**Proteome of the unfed Ixodes ricinus nymph midgut (rows 1–205 of 821)**

The midgut of the castor bean tick Ixodes ricinus stores and digests host blood, which is the tick's only source of nutrients, and is also where tick-borne pathogens first meet the tick. Midguts were dissected from field-collected nymphs that had not yet fed and washed before protein extraction. Many proteins are known only from tick transcriptome assemblies and carry putative, homology-based names.

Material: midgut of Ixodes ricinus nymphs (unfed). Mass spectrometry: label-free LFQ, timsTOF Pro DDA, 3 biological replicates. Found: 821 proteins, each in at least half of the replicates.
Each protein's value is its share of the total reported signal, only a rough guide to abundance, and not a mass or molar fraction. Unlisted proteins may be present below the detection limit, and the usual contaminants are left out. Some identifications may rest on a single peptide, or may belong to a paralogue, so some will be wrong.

* V5I1T0 (Histone H2B) [32000 ppm]
* ppiA (Peptidyl-prolyl cis-trans isomerase) [30000 ppm]
* A0A0K8REA0 (Putative cathepsin l-like cysteine proteinase b) [20000 ppm]
* Irseq_1028733 (putative catalase pediculus us corporis catalase SAMPLES: mean_LFQ_UF_n-24, mean_LFQ_2D_n-22, mean_LFQ_FF_n-24, mean_LFQ_14AD_n-25, mean_LFQ_4wAD_n-25) [16000 ppm]
* JAP71917.1 (putative f0f1-type atp synthase beta subunit, partial) [14000 ppm]
* JAB83083.1 (putative myosin class i heavy chain) [14000 ppm]
* Irseq_1001699 (putative f0f1 atp synthase SAMPLES: mean_LFQ_UF_n-24, mean_LFQ_2D_n-23, mean_LFQ_FF_n-23, mean_LFQ_14AD_n-22, mean_LFQ_4wAD_n-21) [13000 ppm]
* V5HGY8 (Putative alpha crystallins) [12000 ppm]
* A0A0K8RAB8 (Putative histone h1) [12000 ppm]
* Irseq_1039410 (putative aldh family 1and 2 SAMPLES: mean_LFQ_UF_n-23, mean_LFQ_2D_n-23, mean_LFQ_FF_n-26, mean_LFQ_14AD_n-26, mean_LFQ_4wAD_n-26) [12000 ppm]
* JAP68999.1 (putative 60 kda heat shock protein mitochondrial, partial) [12000 ppm]
* JAP73974.1 (putative fatty acid-binding protein fabp) [11000 ppm]
* A0A0K8RHC8 (Superoxide dismutase) [11000 ppm]
* A0A0K8RBZ1 (Tubulin beta chain) [10000 ppm]
* A0A147BVM6 (Sodium/potassium-transporting ATPase subunit alpha) [10000 ppm]
* Irseq_923761 (putative fructose-biphosphate aldolase SAMPLES: mean_LFQ_UF_n-23, mean_LFQ_2D_n-23, mean_LFQ_FF_n-23, mean_LFQ_14AD_n-24, mean_LFQ_4wAD_n-24) [8600 ppm]
* Irseq_852706 (putative heat shock cognate 70 isoform 1 ixodes ricinus SAMPLES: mean_LFQ_UF_n-23, mean_LFQ_2D_n-23, mean_LFQ_FF_n-23, mean_LFQ_14AD_n-23, mean_LFQ_4wAD_n-23) [8500 ppm]
* V5HMU2 (Putative 14-3-3 logues) [8200 ppm]
* JAB75895.1 (putative heparan sulfate proteoglycan 2, partial) [8200 ppm]
* JAP72258.1 (putative imp dehydrogenase/gmp reductase) [8200 ppm]
* JAB83216.1 (putative aicar transformylase/imp cyclohydrolase/methylglyoxal synthase) [7700 ppm]
* V5H0H2 (Putative grp-3 322 glycine rich family) [7500 ppm]
* seqSigP-636763 (putative cytotoxin - signalP detected SAMPLES: mean_LFQ_UF_n-23, mean_LFQ_2D_n-19, mean_LFQ_FF_n-19, mean_LFQ_14AD_n-23, mean_LFQ_4wAD_n-22) [7400 ppm]
* V5H237 (Putative low-density lipoprotein receptor-related protein 1b) [7100 ppm]
* A0A131XUJ4 (Putative elongation factor 1-beta) [7100 ppm]
* Irseq_1052612 (putative tropomyosin SAMPLES: mean_LFQ_UF_n-23, mean_LFQ_2D_n-23, mean_LFQ_FF_n-24, mean_LFQ_14AD_n-22, mean_LFQ_4wAD_n-23) [7000 ppm]
* EF1alpha (Elongation factor 1-alpha) [6900 ppm]
* A0A6B0VFB5 (Putative ca2+-binding actin-bundling protein) [6800 ppm]
* V5ICX2 (Putative nidogen) [6700 ppm]
* V5HAY7 (Putative serine protease-like protein) [6600 ppm]
* A0A6B0UQY0 (Uncharacterized protein) [6600 ppm]
* Irseq_874233 [6500 ppm]
* GAPDH (Glyceraldehyde-3-phosphate dehydrogenase) [6500 ppm]
* Irseq_948913 (putative atp synthase subunit d ixodes ricinus SAMPLES: mean_LFQ_UF_n-23, mean_LFQ_2D_n-23, mean_LFQ_FF_n-21, mean_LFQ_14AD_n-19, mean_LFQ_4wAD_n-19) [6400 ppm]
* A8D0K2 (Cathepsin C) [6400 ppm]
* Irseq_934919 (putative laminin - signalP detected SAMPLES: mean_LFQ_UF_n-22, mean_LFQ_2D_n-21, mean_LFQ_FF_n-21, mean_LFQ_14AD_n-20, mean_LFQ_4wAD_n-19) [6400 ppm]
* V5HMV9 (10 kDa heat shock protein, mitochondrial) [5800 ppm]
* A0A0K8RA47 (Ferritin) [5800 ppm]
* A0A131XQ15 (Putative translation elongation factor 2) [5800 ppm]
* Irseq_1021504 (putative ribosomal protein l8 SAMPLES: mean_LFQ_UF_n-22, mean_LFQ_2D_n-24, mean_LFQ_FF_n-20, mean_LFQ_14AD_n-16, mean_LFQ_4wAD_n-17) [5600 ppm]
* A0A0K8R6Q5 (Putative muscle lim protein isoform a isoform) [5500 ppm]
* A0A0K8R6D3 (Methenyltetrahydrofolate cyclohydrolase) [5400 ppm]
* JAP74853.1 (putative secreted protein precursor, partial) [5400 ppm]
* A0A6B0VG42 (Putative netrin axonal chemotropic factor) [5400 ppm]
* A0A0K8RIJ1 (Histone H2A) [5000 ppm]
* V5HJY9 (Putative substrate adhesion-dependent cell spreading) [5000 ppm]
* V5GX27 (Putative cell-matrix adhesion) [4800 ppm]
* V5IF11 (Putative rna-binding protein musashi/mrna cleavage and polyadenylation factor i complex) [4800 ppm]
* JAB70739.1 (putative mediator of rna polymerase ii transcription subunit 26) [4700 ppm]
* V5HC54 (Putative beta-spectrin) [4500 ppm]
* V5HHJ9 (Glutamine synthetase) [4500 ppm]
* A0A0K8RCB1 (2-phospho-D-glycerate hydro-lyase) [4400 ppm]
* A0A6B0US26 (Putative microplusin) [4300 ppm]
* Irseq_1241656 (putative heat shock 70 kda protein ixodes ricinus SAMPLES: mean_LFQ_UF_n-22, mean_LFQ_2D_n-22, mean_LFQ_FF_n-21, mean_LFQ_14AD_n-18, mean_LFQ_4wAD_n-17) [4200 ppm]
* V5H3J1 (Putative secreted protein) [4200 ppm]
* JAP73119.1 (putative succinyl-coa synthetase alpha subunit) [4000 ppm]
* V5GJA7 (Putative midgut cysteine proteinase 2) [3900 ppm]
* Irseq_680289 (putative heat shock 70 kda protein 5 SAMPLES: mean_LFQ_UF_n-22, mean_LFQ_2D_n-23, mean_LFQ_FF_n-23, mean_LFQ_14AD_n-23, mean_LFQ_4wAD_n-22) [3900 ppm]
* V5I2X9 (Putative cathepsin b) [3900 ppm]
* V5H2W8 (Putative myosin class ii heavy chain) [3900 ppm]
* Irseq_636220 (putative rna-binding protein lark SAMPLES: mean_LFQ_UF_n-22, mean_LFQ_2D_n-22, mean_LFQ_FF_n-21, mean_LFQ_14AD_n-19, mean_LFQ_4wAD_n-20) [3700 ppm]
* Irseq_757946 (putative tropomyosin isoform x11 SAMPLES: mean_LFQ_UF_n-22, mean_LFQ_2D_n-21, mean_LFQ_FF_n-20, mean_LFQ_14AD_n-19, mean_LFQ_4wAD_n-19) [3600 ppm]
* JAP72779.1 (putative aldehyde dehydrogenase, partial) [3600 ppm]
* V5HIZ5 (Beta-N-acetylhexosaminidase) [3500 ppm]
* Irseq_1216273 (putative cytochrome c oxidase subunit vb SAMPLES: mean_LFQ_UF_n-22, mean_LFQ_2D_n-23, mean_LFQ_FF_n-20) [3500 ppm]
* A0A0K8RM58 (tRNA selenocysteine 1-associated protein 1) [3300 ppm]
* JAP73906.1 (putative secreted protein) [3300 ppm]
* V5I3C9 (Putative myosin class v heavy chain) [3300 ppm]
* A0A0K8R3P5 (Phosphoenolpyruvate carboxykinase (GTP)) [3300 ppm]
* Irseq_638533 (putative neural cell adhesion molecule l1 - probable fragment SAMPLES: mean_LFQ_UF_n-22, mean_LFQ_2D_n-19) [3300 ppm]
* JAP73935.1 (putative cytochrome c oxidase subunit va, partial) [3200 ppm]
* A0A0K8RDN7 (Putative differentiation-related protein) [3200 ppm]
* A0A0K8RC31 (Putative macrophage migration inhibitory factor) [3100 ppm]
* A0A090XAT2 (Putative farnesoic acid o-methyltransferase) [3100 ppm]
* JAP71283.1 (putative phosphoribosylamidoimidazole-succinocarboxamide synthase) [3000 ppm]
* A0A147BW46 (Putative salivary kunitz domain protein) [3000 ppm]
* JAP72638.1 (putative prohibitin) [3000 ppm]
* JAP70376.1 (putative alpha tubulin) [2900 ppm]
* Irseq_665739 (putative mitochondrial processing peptidase SAMPLES: mean_LFQ_UF_n-21, mean_LFQ_2D_n-22, mean_LFQ_FF_n-21, mean_LFQ_14AD_n-20, mean_LFQ_4wAD_n-20) [2900 ppm]
* V5HNV8 (Putative neurofilament heavy polypeptide) [2900 ppm]
* Irseq_956607 [2900 ppm]
* Irseq_978465 (putative cystatin type 1 SAMPLES: mean_LFQ_UF_n-21, mean_LFQ_2D_n-21, mean_LFQ_FF_n-20, mean_LFQ_14AD_n-21, mean_LFQ_4wAD_n-21) [2800 ppm]
* JAP75504.1 (putative atp synthase h+ transporting mitochondrial f1 complex delta subunit precursor) [2700 ppm]
* V5HQ82 (Putative tho complex subunit 4) [2700 ppm]
* V5HJL9 (Putative far upstream element fuse binding protein 1) [2600 ppm]
* V5I0Y3 (Putative alternative splicing factor) [2500 ppm]
* V5GZD5 (Putative hu li tai shao) [2500 ppm]
* Irseq_679060 [2500 ppm]
* B6V3B5 (Glutathione peroxidase) [2500 ppm]
* Irseq_1238865 (putative aminopeptidase SAMPLES: mean_LFQ_UF_n-21, mean_LFQ_2D_n-21, mean_LFQ_FF_n-22, mean_LFQ_14AD_n-23, mean_LFQ_4wAD_n-23) [2400 ppm]
* seqSigP-940756 (Conserved secreted protein precursor SAMPLES: mean_LFQ_UF_n-21, mean_LFQ_2D_n-20, mean_LFQ_FF_n-18) [2400 ppm]
* A0A0K8RFJ9 (40S ribosomal protein S6) [2400 ppm]
* V5HKX7 (Putative death-associated protein 1) [2400 ppm]
* JAP70032.1 (hypothetical protein) [2300 ppm]
* A0A0K8R9F2 (Translationally-controlled tumor protein homolog) [2300 ppm]
* JAP71956.1 (putative 40s ribosomal protein s8, partial) [2300 ppm]
* A0A0K8RQW7 (Uncharacterized protein) [2300 ppm]
* A0A0K8RJ68 (Putative medium-chain acyl-coa dehydrogenase) [2200 ppm]
* Irseq_995301 (putative aconitate hydratase SAMPLES: mean_LFQ_UF_n-21, mean_LFQ_2D_n-21, mean_LFQ_FF_n-21, mean_LFQ_14AD_n-19, mean_LFQ_4wAD_n-20) [2200 ppm]
* Q7YXK5 (Preprodefensin) [2200 ppm]
* Irseq_872252 (putative gmp synthase SAMPLES: mean_LFQ_UF_n-21, mean_LFQ_2D_n-21, mean_LFQ_FF_n-22, mean_LFQ_14AD_n-21, mean_LFQ_4wAD_n-21) [2200 ppm]
* A0A0K8RBF2 (40S ribosomal protein S20) [2200 ppm]
* A0A0K8RJK0 (Putative deoxyhypusine synthase) [2100 ppm]
* JAP75536.1 (putative myosin alkali light chain protein) [2100 ppm]
* A0A0K8RJV4 (Protein disulfide-isomerase) [2100 ppm]
* A0A0K8RHY9 (40S ribosomal protein S12) [2100 ppm]
* V5HZT0 (Putative 60s acidic ribosomal protein p1) [2100 ppm]
* V5HKG8 (Putative cysteine s-methyltransferase) [2000 ppm]
* V5HYT0 (Putative upheld) [2000 ppm]
* Irseq_925079 [2000 ppm]
* JAP70351.1 (putative ribosomal protein l18a, partial) [2000 ppm]
* A0A6B0UPR5 (40S ribosomal protein S26) [2000 ppm]
* Irseq_914913 (Histone H4) [2000 ppm]
* Irseq_1047574 [2000 ppm]
* A0A6B0VC84 (Putative plasminogen activator inhibitor 1 rna-binding protein) [1900 ppm]
* A0A0K8R9H0 (Complex I-B17) [1900 ppm]
* JAP71830.1 (putative nadh-ubiquinone oxidoreductase ndufs1/75 kda subunit) [1900 ppm]
* Irseq_1007118 (putative cytochrome c oxidase subunit vib isoform 1 SAMPLES: mean_LFQ_UF_n-21, mean_LFQ_2D_n-22, mean_LFQ_FF_n-20) [1900 ppm]
* JAP70973.1 (putative rna-binding protein lark, partial) [1900 ppm]
* Irseq_955531 (putative aminomethyl transferase SAMPLES: mean_LFQ_UF_n-21, mean_LFQ_2D_n-20, mean_LFQ_FF_n-21, mean_LFQ_14AD_n-19, mean_LFQ_4wAD_n-18) [1900 ppm]
* JAP72905.1 (putative s-adenosylcysteine hydrolase) [1900 ppm]
* V5IFS7 (Cytochrome b-c1 complex subunit Rieske, mitochondrial) [1900 ppm]
* GST1 (Heme-inducible glutathione S-transferase) [1900 ppm]
* A0A0K8RL09 (Putative glycine rich protein) [1800 ppm]
* V5IEZ1 (Putative squid) [1800 ppm]
* Irseq_748685 (putative transketolase SAMPLES: mean_LFQ_UF_n-21, mean_LFQ_2D_n-20, mean_LFQ_FF_n-22, mean_LFQ_14AD_n-21, mean_LFQ_4wAD_n-22) [1800 ppm]
* JAP69271.1 (putative hydroxysteroid dehydrogenase-like protein 2) [1800 ppm]
* A0A090XDF4 (Putative glycine-rich secreted protein 95) [1800 ppm]
* JAP72773.1 (putative malate dehydrogenase) [1800 ppm]
* JAP73995.1 (putative ribosomal protein l12) [1800 ppm]
* V5H1M0 (ATP synthase subunit e, mitochondrial) [1800 ppm]
* V5HBP8 (Putative vesicle-associated membrane protein 1 vamp-1 synaptobrevin-1 isoform 2 ciona intestinalis) [1700 ppm]
* A0A0K8RCH0 (Putative cytochrome c) [1700 ppm]
* V5IF43 (Putative lamin) [1700 ppm]
* V5HXT3 (Putative cuticle protein 64) [1700 ppm]
* V5HZA2 (Putative splicing factor proline-and glutamine-rich) [1700 ppm]
* A0A6B0UWN3 (Protein tyrosine phosphatase) [1600 ppm]
* A0A0K8RBW6 (Putative ubiquitin-conjugating enzyme e2) [1600 ppm]
* JAP72692.1 (putative phosphoribosylformylglycinamidine synthase) [1600 ppm]
* JAP71077.1 (putative 3-ketoacyl-coa thiolase mitochondrial) [1600 ppm]
* A0A0K8RA69 (Putative 16 kDa thioredoxion) [1600 ppm]
* JAP71800.1 (putative alcohol dehydrogenase class iii) [1600 ppm]
* A0A6B0VGE8 (Putative actin-binding cytoskeleton protein filamin) [1600 ppm]
* JAP73964.1 (putative cytochrome c oxidase subunit vic) [1600 ppm]
* Irseq_1045080 (putative glutathione s-transferase ixodes ricinus SAMPLES: mean_LFQ_UF_n-21, mean_LFQ_2D_n-19, mean_LFQ_FF_n-21, mean_LFQ_14AD_n-22, mean_LFQ_4wAD_n-22) [1600 ppm]
* A0A0K8RLN8 (RNA helicase) [1600 ppm]
* A0A0K8R2W1 (Putative phosphatidylethanolamine-binding protein 1) [1600 ppm]
* A0A0K8RE06 (60S acidic ribosomal protein P2) [1600 ppm]
* JAP70335.1 (putative secreted salivary gland peptide) [1500 ppm]
* JAP72890.1 (putative chaperonin complex component tcp-1 beta subunit cct2) [1500 ppm]
* A0A0K8R3L7 (Nucleoside diphosphate kinase) [1500 ppm]
* V5H035 (Putative cellular response to hypoxia) [1500 ppm]
* JAP75307.1 (putative regulatory subunit of protein phosphatase 1 ppz1p and subunit of ppcdc) [1500 ppm, detected in 2 of 3]
* A0A0K8RN83 (Calreticulin) [1500 ppm]
* V5HHG8 (40S ribosomal protein S30) [1500 ppm]
* rpl4 (Putative ribosomal protein) [1500 ppm]
* Irseq_719159 (putative ubiquinol cytochrome c reductase SAMPLES: mean_LFQ_UF_n-20, mean_LFQ_2D_n-21, mean_LFQ_FF_n-21, mean_LFQ_14AD_n-18, mean_LFQ_4wAD_n-18) [1500 ppm]
* seqSigP-1028548 (putative cell adhesion molecule - signalP detected SAMPLES: mean_LFQ_UF_n-20, mean_LFQ_2D_n-21, mean_LFQ_FF_n-21, mean_LFQ_14AD_n-22, mean_LFQ_4wAD_n-21) [1400 ppm]
* A0A0K8RPD6 (Putative acetyl-coa acetyltransferase) [1400 ppm]
* A0A0K8R783 (Electron transfer flavoprotein subunit beta) [1400 ppm]
* V5I484 (Putative intracellular cholesterol transport) [1400 ppm]
* JAP72047.1 (putative rho guanine nucleotide exchange factor cdep) [1400 ppm]
* V5HFF9 (Putative heat shock protein) [1400 ppm]
* JAP73252.1 (putative profilin binds actin monomers) [1400 ppm]
* V5HI29 (Putative ankyrin) [1400 ppm]
* JAP75491.1 (putative calponin) [1400 ppm]
* A0A090X8D5 (Putative ribosomal protein l26) [1400 ppm]
* A0A0K8RLH7 (Ribonucloprotein) [1400 ppm]
* A0A0K8R3S4 (Protein disulfide-isomerase) [1400 ppm]
* JAP71829.1 (putative ubiquinone oxidoreductase ndufa8/pgiv/19 kda subunit) [1300 ppm]
* seqSigP-862953 (putative cysteine proteinase - signalP detected SAMPLES: mean_LFQ_UF_n-20, mean_LFQ_2D_n-16, mean_LFQ_FF_n-20, mean_LFQ_14AD_n-16, mean_LFQ_4wAD_n-18) [1300 ppm]
* V5H3S3 (Putative 60s ribosomal protein l23) [1300 ppm]
* V5HHH1 (40S ribosomal protein SA) [1300 ppm]
* JAP70165.1 (putative m20 domain-containing peptidase) [1300 ppm]
* JAP73994.1 (putative 40s ribosomal protein s14) [1300 ppm]
* V5ICU1 (Putative nucleolar) [1300 ppm]
* A0A0K8R8N9 (Heat shock protein 83) [1300 ppm]
* JAP72435.1 (putative fructose-16-bisphosphatase) [1300 ppm]
* JAP72958.1 (putative methyltransferase) [1300 ppm]
* JAP72518.1 (putative ubiquinone oxidoreductase ndufs6/13 kda subunit) [1300 ppm]
* A0A0K8RLA4 (Putative translation initiation inhibitor) [1200 ppm]
* A0A0K8RFN3 (Prohibitin) [1200 ppm]
* Irseq_832595 (putative transcriptional coactivator SAMPLES: mean_LFQ_UF_n-20, mean_LFQ_2D_n-21, mean_LFQ_FF_n-21, mean_LFQ_14AD_n-19, mean_LFQ_4wAD_n-19) [1200 ppm]
* JAP70350.1 (putative vesicle coat protein clathrin light chain) [1200 ppm]
* Irseq_1003330 [1200 ppm]
* V5HYY4 (Adenylosuccinate lyase) [1200 ppm]
* V5IGM5 (Putative tick cistatins 1) [1100 ppm]
* JAP74035.1 (putative actin depolymerizing factor) [1100 ppm]
* A0A6B0VB44 (Putative rna-binding protein) [1100 ppm]
* A0A0K8R390 (Putative amino acid transporter) [1100 ppm]
* JAP73990.1 (putative 60s ribosomal protein l24) [1100 ppm]
* JAP73118.1 (putative glyoxylate/hydroxypyruvate reduct) [1100 ppm]
* A0A0K8RKN6 (Putative hydroxyacylglutathione hydrolase) [1100 ppm]
* Irseq_654426 (putative ubiquinone oxidoreductase - probable fragment SAMPLES: mean_LFQ_UF_n-20, mean_LFQ_2D_n-21, mean_LFQ_FF_n-19) [1100 ppm]
* JAP71915.1 (putative nucleoside diphosphate-sugar hydrolase of the mutt nudix family) [1100 ppm]
* seqSigP-622581 (Hypothetical secreted protein SAMPLES: mean_LFQ_UF_n-20) [1100 ppm]
* A0A147BUC1 (Ribose-5-phosphate isomerase) [1100 ppm]
* A0A147BGB5 (Putative hsp90 co-chaperone p23) [1100 ppm]
* V5HX21 (Protein transport protein Sec61 subunit beta) [1100 ppm]
* A0A147BL70 (Putative formyltetrahydrofolate dehydrogenase) [1100 ppm]
* A0A0K8RDX3 (V-type proton ATPase subunit G) [1100 ppm]
* Irseq_1047090 (putative rna-binding protein 1 - 10 OH-glycosylation sites SAMPLES: mean_LFQ_UF_n-20, mean_LFQ_2D_n-20, mean_LFQ_FF_n-19) [1100 ppm]
* A0A147BTT7 (Putative very long-chain specific acyl-coa dehydrogenase mitochondrial-like protein) [1100 ppm]
* JAP71353.1 (putative dihydroorotase) [1100 ppm]
* JAP72458.1 (putative neurexin iii-alpha, partial) [1000 ppm]

Near the top are histones, mitochondrial ATP synthase subunits, catalase and superoxide dismutase, together with the cysteine peptidases cathepsin L-like proteinase and cathepsin C, which belong to the tick's intracellular machinery for digesting blood proteins. Basement-membrane and extracellular matrix proteins such as nidogen, laminin and heparan sulfate proteoglycan are also well represented. Values are shares of total protein intensity, not absolute amounts. Annotations of transcriptome-derived sequences are putative.